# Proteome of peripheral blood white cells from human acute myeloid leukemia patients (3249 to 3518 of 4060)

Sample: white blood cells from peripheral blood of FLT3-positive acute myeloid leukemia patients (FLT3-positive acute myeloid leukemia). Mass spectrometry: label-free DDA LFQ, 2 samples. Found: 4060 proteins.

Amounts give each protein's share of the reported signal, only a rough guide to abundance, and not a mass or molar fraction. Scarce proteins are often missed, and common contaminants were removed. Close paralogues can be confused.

NOP16: 6.5 ppm, detected in 1 of 2; AGPAT3: 6.5 ppm, detected in 1 of 2; ALCAM: 6.5 ppm, detected in 1 of 2; TBC1D24: 6.5 ppm, detected in 1 of 2; RBKS: 6.5 ppm, detected in 1 of 2; CHMP6: 6.5 ppm, detected in 1 of 2; NEMF: 6.5 ppm, detected in 1 of 2; GHDC: 6.4 ppm, detected in 1 of 2; MPHOSPH6: 6.4 ppm, detected in 1 of 2; PRKAG1: 6.4 ppm, detected in 1 of 2; CUL1: 6.4 ppm, detected in 1 of 2; CDC16: 6.4 ppm, detected in 1 of 2; LPP: 6.4 ppm, detected in 1 of 2; USP11: 6.4 ppm, detected in 1 of 2; RAB37: 6.4 ppm, detected in 1 of 2; ZCCHC3: 6.4 ppm, detected in 1 of 2; RAMAC: 6.4 ppm; VPS36: 6.4 ppm, detected in 1 of 2; SPAG7: 6.3 ppm, detected in 1 of 2; UTP4: 6.3 ppm, detected in 1 of 2; NAPG: 6.3 ppm, detected in 1 of 2; TOR1A: 6.3 ppm, detected in 1 of 2; PHIP: 6.3 ppm, detected in 1 of 2.
CPA3: 6.3 ppm, detected in 1 of 2; RFX5: 6.3 ppm, detected in 1 of 2; INIP: 6.3 ppm; TBCE: 6.2 ppm, detected in 1 of 2; GTSF1: 6.2 ppm, detected in 1 of 2; NMD3: 6.2 ppm, detected in 1 of 2; TXN2: 6.2 ppm, detected in 1 of 2; INPP5B: 6.2 ppm, detected in 1 of 2; ARFGAP1: 6.2 ppm, detected in 1 of 2; MGAT1: 6.2 ppm, detected in 1 of 2; EXOC1: 6.2 ppm, detected in 1 of 2; ZFP91: 6.2 ppm, detected in 1 of 2; TCF25: 6.2 ppm, detected in 1 of 2; RBMXL1: 6.1 ppm, detected in 1 of 2; HAUS3: 6.1 ppm, detected in 1 of 2; PEX16: 6.1 ppm; TOR4A: 6.1 ppm, detected in 1 of 2; SMAP1: 6.1 ppm, detected in 1 of 2; ADAM10: 6.1 ppm, detected in 1 of 2; PUS10: 6.1 ppm, detected in 1 of 2; RABEP1: 6.1 ppm, detected in 1 of 2; ZBTB8OS: 6.1 ppm, detected in 1 of 2; DCAF8/PEX19: 6.1 ppm, detected in 1 of 2.
NEK7: 6.1 ppm, detected in 1 of 2; MAU2: 6.1 ppm, detected in 1 of 2; NFATC2IP: 6.1 ppm, detected in 1 of 2; P2RX4: 6 ppm, detected in 1 of 2; GNPAT: 6 ppm, detected in 1 of 2; PHAX: 6 ppm, detected in 1 of 2; MKRN2: 6 ppm, detected in 1 of 2; CEP41: 6 ppm; BCAT1: 6 ppm, detected in 1 of 2; ADGRE2: 6 ppm, detected in 1 of 2; UHRF2: 6 ppm, detected in 1 of 2; NUBP2: 6 ppm, detected in 1 of 2; PURA: 6 ppm, detected in 1 of 2; PPP2R5A: 6 ppm, detected in 1 of 2; CLPX: 6 ppm, detected in 1 of 2; CASP4: 6 ppm, detected in 1 of 2; COA3: 5.9 ppm, detected in 1 of 2; NFXL1: 5.9 ppm, detected in 1 of 2; MTCH1: 5.9 ppm, detected in 1 of 2; SLU7: 5.9 ppm, detected in 1 of 2; BRI3BP: 5.9 ppm, detected in 1 of 2; XPO4: 5.9 ppm, detected in 1 of 2; EIF3J: 5.9 ppm, detected in 1 of 2.
LTBP1: 5.8 ppm, detected in 1 of 2; TBC1D10C: 5.8 ppm, detected in 1 of 2; TTC4: 5.8 ppm, detected in 1 of 2; PNO1: 5.8 ppm, detected in 1 of 2; GAMT: 5.8 ppm, detected in 1 of 2; TYROBP: 5.8 ppm, detected in 1 of 2; ARHGAP18: 5.8 ppm, detected in 1 of 2; MRPS6: 5.8 ppm, detected in 1 of 2; LANCL2: 5.8 ppm, detected in 1 of 2; TNPO2: 5.8 ppm, detected in 1 of 2; PGP: 5.8 ppm, detected in 1 of 2; NDUFAF7: 5.8 ppm, detected in 1 of 2; DCTN3: 5.8 ppm, detected in 1 of 2; MRPS25: 5.7 ppm, detected in 1 of 2; MOV10: 5.7 ppm, detected in 1 of 2; HEXIM1: 5.7 ppm, detected in 1 of 2; RIF1: 5.7 ppm, detected in 1 of 2; TMEM164: 5.7 ppm, detected in 1 of 2; ADI1: 5.7 ppm, detected in 1 of 2; RRM1: 5.7 ppm, detected in 1 of 2; EXOC7: 5.7 ppm, detected in 1 of 2; RIPK2: 5.7 ppm, detected in 1 of 2; GAPVD1: 5.7 ppm, detected in 1 of 2.
EVI2B: 5.7 ppm, detected in 1 of 2; CHCHD5: 5.7 ppm, detected in 1 of 2; PAK1IP1: 5.7 ppm, detected in 1 of 2; PIK3AP1: 5.6 ppm, detected in 1 of 2; ACTR5: 5.6 ppm, detected in 1 of 2; RAB4A: 5.6 ppm, detected in 1 of 2; PTPN23: 5.6 ppm, detected in 1 of 2; MRPS11: 5.6 ppm, detected in 1 of 2; EIF1AD: 5.6 ppm, detected in 1 of 2; ARMC6: 5.6 ppm, detected in 1 of 2; TBCD: 5.6 ppm, detected in 1 of 2; BRD8: 5.6 ppm, detected in 1 of 2; CWC22: 5.6 ppm; RCCD1: 5.6 ppm, detected in 1 of 2; AP3S1: 5.6 ppm, detected in 1 of 2; KYNU: 5.5 ppm, detected in 1 of 2; FYB1: 5.5 ppm, detected in 1 of 2; UTP20: 5.5 ppm, detected in 1 of 2; TAF5: 5.5 ppm, detected in 1 of 2; IRF2BP1: 5.5 ppm, detected in 1 of 2; CDKN1B: 5.5 ppm, detected in 1 of 2; FMR1: 5.5 ppm, detected in 1 of 2; GYS1: 5.5 ppm, detected in 1 of 2.
LGALS3: 5.5 ppm, detected in 1 of 2; FCHO1: 5.5 ppm, detected in 1 of 2; ANO6: 5.5 ppm, detected in 1 of 2; RYBP: 5.5 ppm, detected in 1 of 2; ADO: 5.5 ppm, detected in 1 of 2; PDXP: 5.5 ppm, detected in 1 of 2; ATXN3: 5.5 ppm, detected in 1 of 2; XPO6: 5.5 ppm, detected in 1 of 2; TIMM10B: 5.5 ppm, detected in 1 of 2; REPIN1: 5.5 ppm; KRT18: 5.4 ppm, detected in 1 of 2; GPATCH8: 5.4 ppm, detected in 1 of 2; TM7SF3: 5.4 ppm, detected in 1 of 2; DHRS11: 5.4 ppm, detected in 1 of 2; ARMCX3: 5.4 ppm, detected in 1 of 2; SETD1A: 5.4 ppm, detected in 1 of 2; CXXC1: 5.4 ppm, detected in 1 of 2; MED23: 5.4 ppm, detected in 1 of 2; MAP3K5: 5.4 ppm, detected in 1 of 2; C8orf82: 5.3 ppm, detected in 1 of 2; ERI3: 5.3 ppm, detected in 1 of 2; ATP8B4: 5.3 ppm, detected in 1 of 2; STX8: 5.3 ppm, detected in 1 of 2.
PACS1: 5.3 ppm, detected in 1 of 2; ELP3: 5.3 ppm, detected in 1 of 2; VPS33B: 5.3 ppm, detected in 1 of 2; CARM1: 5.3 ppm, detected in 1 of 2; DYNC1LI2: 5.3 ppm, detected in 1 of 2; CLCN7: 5.3 ppm, detected in 1 of 2; HECA: 5.3 ppm, detected in 1 of 2; WDR81: 5.3 ppm, detected in 1 of 2; LMAN2L: 5.3 ppm, detected in 1 of 2; BLOC1S3: 5.3 ppm, detected in 1 of 2; ERCC4: 5.2 ppm; SFXN2: 5.2 ppm, detected in 1 of 2; ATG7: 5.2 ppm, detected in 1 of 2; CCDC25: 5.2 ppm, detected in 1 of 2; NHLRC2: 5.2 ppm, detected in 1 of 2; MED8: 5.2 ppm, detected in 1 of 2; RAI1: 5.2 ppm, detected in 1 of 2; TAMM41: 5.2 ppm, detected in 1 of 2; NDUFB11: 5.2 ppm, detected in 1 of 2; CTNNA1: 5.2 ppm, detected in 1 of 2; VRK3: 5.2 ppm, detected in 1 of 2; UBQLN2: 5.2 ppm, detected in 1 of 2; RNF113A: 5.2 ppm, detected in 1 of 2.
ATRX: 5.1 ppm, detected in 1 of 2; SMYD5: 5.1 ppm, detected in 1 of 2; PDLIM5: 5.1 ppm, detected in 1 of 2; RRP1B: 5.1 ppm, detected in 1 of 2; SEC62: 5.1 ppm, detected in 1 of 2; PPAN: 5.1 ppm, detected in 1 of 2; MOB2: 5.1 ppm, detected in 1 of 2; BAD: 5.1 ppm, detected in 1 of 2; AP2S1: 5.1 ppm, detected in 1 of 2; EMC3: 5.1 ppm, detected in 1 of 2; OSBPL9: 5.1 ppm, detected in 1 of 2; RNF114: 5.1 ppm, detected in 1 of 2; QTRT1: 5 ppm, detected in 1 of 2; SCRIB: 5 ppm, detected in 1 of 2; SDF4: 5 ppm, detected in 1 of 2; WDR4: 5 ppm, detected in 1 of 2; ENOPH1: 5 ppm, detected in 1 of 2; C2orf76: 5 ppm, detected in 1 of 2; ATPAF2: 5 ppm, detected in 1 of 2; BIRC6: 5 ppm, detected in 1 of 2; NUDT16L1: 5 ppm, detected in 1 of 2; IRAG2: 5 ppm, detected in 1 of 2; CRAT: 5 ppm, detected in 1 of 2.
PDRG1: 4.9 ppm, detected in 1 of 2; WDR11: 4.9 ppm, detected in 1 of 2; ABRAXAS2: 4.9 ppm, detected in 1 of 2; ORC4: 4.9 ppm, detected in 1 of 2; HSCB: 4.9 ppm, detected in 1 of 2; TGFBRAP1: 4.9 ppm, detected in 1 of 2; RBPMS: 4.9 ppm, detected in 1 of 2; BRD7: 4.9 ppm, detected in 1 of 2; CRIPT: 4.9 ppm; TRAPPC4: 4.9 ppm, detected in 1 of 2; CNTRL: 4.9 ppm, detected in 1 of 2; AP5Z1: 4.9 ppm, detected in 1 of 2; NUB1: 4.9 ppm, detected in 1 of 2; LCLAT1: 4.9 ppm, detected in 1 of 2; HDAC6: 4.9 ppm, detected in 1 of 2; MED25: 4.9 ppm, detected in 1 of 2; SNTB1: 4.9 ppm, detected in 1 of 2; ATL1: 4.9 ppm, detected in 1 of 2; NCBP3: 4.8 ppm, detected in 1 of 2; P3H1: 4.8 ppm, detected in 1 of 2; AHR/AHRR: 4.8 ppm, detected in 1 of 2; FES: 4.8 ppm, detected in 1 of 2; MRPL9: 4.8 ppm, detected in 1 of 2.
NUDT2: 4.8 ppm, detected in 1 of 2; PTGR2: 4.8 ppm, detected in 1 of 2; ENGASE: 4.8 ppm, detected in 1 of 2; MTPAP: 4.8 ppm, detected in 1 of 2; EP400: 4.8 ppm, detected in 1 of 2; SMAD5: 4.8 ppm, detected in 1 of 2; ITGA6: 4.8 ppm, detected in 1 of 2; KPNA2: 4.8 ppm, detected in 1 of 2; PRPS2: 4.8 ppm, detected in 1 of 2; METTL1: 4.8 ppm, detected in 1 of 2; DCP1A: 4.8 ppm, detected in 1 of 2; BTAF1: 4.8 ppm, detected in 1 of 2; MORC2: 4.7 ppm, detected in 1 of 2; MED14: 4.7 ppm, detected in 1 of 2; SLC12A2: 4.7 ppm, detected in 1 of 2; GBA1: 4.7 ppm, detected in 1 of 2; ACY1: 4.7 ppm, detected in 1 of 2; MRPL44: 4.7 ppm, detected in 1 of 2; TXNIP: 4.7 ppm, detected in 1 of 2; AP1S1: 4.7 ppm, detected in 1 of 2; UBP1: 4.7 ppm, detected in 1 of 2; STK17B: 4.7 ppm, detected in 1 of 2; TMEM35B: 4.7 ppm, detected in 1 of 2.
BORCS5: 4.6 ppm, detected in 1 of 2; APAF1: 4.6 ppm, detected in 1 of 2; ERI1: 4.6 ppm, detected in 1 of 2; RPUSD2: 4.6 ppm, detected in 1 of 2; GPALPP1: 4.6 ppm, detected in 1 of 2; AKAP9: 4.6 ppm, detected in 1 of 2; AARSD1: 4.6 ppm, detected in 1 of 2; ZNF512B: 4.6 ppm, detected in 1 of 2; IL18: 4.6 ppm, detected in 1 of 2; MRPL30: 4.6 ppm, detected in 1 of 2; STBD1: 4.6 ppm, detected in 1 of 2; VCPIP1: 4.5 ppm, detected in 1 of 2; USP47: 4.5 ppm, detected in 1 of 2; CDC42BPB: 4.5 ppm, detected in 1 of 2; ATF7: 4.5 ppm, detected in 1 of 2; MTHFD1L: 4.5 ppm, detected in 1 of 2; COPS7A: 4.5 ppm, detected in 1 of 2; AAMP: 4.5 ppm, detected in 1 of 2; MARK2: 4.5 ppm, detected in 1 of 2; EEPD1: 4.5 ppm, detected in 1 of 2; GUCY1B1: 4.5 ppm, detected in 1 of 2; PPFIBP1: 4.5 ppm, detected in 1 of 2; MFSD10: 4.5 ppm, detected in 1 of 2.
TPSAB1/TPSB2/TPSD1: 4.5 ppm, detected in 1 of 2; AGO3: 4.4 ppm, detected in 1 of 2; TBC1D22A: 4.4 ppm, detected in 1 of 2; AFTPH: 4.4 ppm, detected in 1 of 2; RXRB/RXRG: 4.4 ppm, detected in 1 of 2; DOHH: 4.4 ppm, detected in 1 of 2; MED16: 4.4 ppm, detected in 1 of 2; GOPC: 4.4 ppm, detected in 1 of 2; CMC4: 4.4 ppm, detected in 1 of 2; APLP2: 4.4 ppm, detected in 1 of 2; DNAAF5: 4.4 ppm, detected in 1 of 2; ZNF148: 4.4 ppm, detected in 1 of 2; UBE2Z: 4.4 ppm, detected in 1 of 2; WDSUB1: 4.4 ppm, detected in 1 of 2; SLC27A1: 4.4 ppm, detected in 1 of 2; SUGP1: 4.4 ppm, detected in 1 of 2; KIFBP: 4.3 ppm, detected in 1 of 2.